# PTBP1 (Polypyrimidine tract-binding protein 1), Macaca fascicularis

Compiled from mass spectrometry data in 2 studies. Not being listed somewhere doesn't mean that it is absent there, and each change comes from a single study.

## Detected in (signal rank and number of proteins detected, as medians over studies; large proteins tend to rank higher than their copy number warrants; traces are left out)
- liver; #1300 of 4300 (1 study)
- spinal cord; #1800 of 5200 (1 study)
- cerebral cortex; #2800 of 5300 (1 study)